COTL1 (Coactosin-like protein) in Bos taurus [Q2HJ57]

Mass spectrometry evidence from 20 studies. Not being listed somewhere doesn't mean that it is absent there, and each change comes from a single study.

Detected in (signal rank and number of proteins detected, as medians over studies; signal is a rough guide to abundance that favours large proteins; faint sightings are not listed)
- soft palate epithelial cells (Bos taurus with Foot-and-mouth disease virus) | rank 190 of 2400 (1 study)
- blood serum | rank 99 of 400 (1 study)
- blastocyst | rank 240 of 2300 (1 study)
- kidney | rank 440 of 5200 (1 study)
- endometrial epithelial cells | rank 310 of 1700 (1 study)
- foodcrust | rank 130 of 230 (1 study)
- testis | rank 680 of 4400 (1 study)
- milk somatic cells | rank 470 of 1500 (1 study)
- MDBK cells (Bos taurus with Caprine alphaherpesvirus 1) | rank 730 of 3100 (1 study)
- MDBK cells | rank 740 of 3100 (1 study)
- corpus luteum | rank 560 of 1700 (1 study)
- vitreous humor | rank 480 of 1200 (1 study)
- peripheral blood lymphocytes | rank 670 of 1900 (1 study)
- submandibular gland | rank 1300 of 3100 (1 study)
- myoblasts | rank 1700 of 4800 (1 study)
- rumen epithelium | rank 1400 of 3000 (1 study)
- sperm | rank 1500 of 2500 (1 study)
- anterior pituitary | rank 1900 of 3800 (1 study)
- arcuate nucleus | rank 2100 of 4300 (1 study)

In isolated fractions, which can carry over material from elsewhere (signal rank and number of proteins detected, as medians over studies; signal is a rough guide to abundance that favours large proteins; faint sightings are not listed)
- lens cortex, soluble fraction | rank 59 of 710 (1 study)
- lens cortex, insoluble fraction | rank 210 of 1200 (1 study)
- fetal bovine serum, small extracellular vesicles | rank 240 of 800 (1 study)

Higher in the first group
- estrous cycle day >18 vs day 13-17 (regression) — corpus luteum of German Fleckvieh dairy cows — 1.9-fold (n=8)

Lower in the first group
- pregnancy month 1-2 vs estrous cycle day 8-12 — corpus luteum of German Fleckvieh dairy cows — 2-fold (n=8)

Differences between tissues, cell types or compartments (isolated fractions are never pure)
- outer cortex region 2 vs inner cortex — insoluble fraction of lens cortex fiber cells from bovine lenses — 1.6-fold lower (n=4)